## Bos taurus VPS45, Vacuolar protein sorting 45 homolog

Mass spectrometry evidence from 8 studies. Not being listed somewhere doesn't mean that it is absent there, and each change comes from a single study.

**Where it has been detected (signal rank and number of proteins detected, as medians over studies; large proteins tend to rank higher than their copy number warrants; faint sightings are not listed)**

  oocytes: #160 of 560 (1 study)
  granulosa cells: #1100 of 4100 (1 study)
  arcuate nucleus: #1800 of 4300 (1 study)
  submandibular gland: #1600 of 3100 (1 study)
  kidney: #2200 of 5200 (1 study)
  myoblasts: #2200 of 4800 (1 study)
  MDBK cells (Bos taurus with Caprine alphaherpesvirus 1): #2200 of 3100 (1 study)
  MDBK cells: #2200 of 3100 (1 study)
  anterior pituitary: #2500 of 3800 (1 study)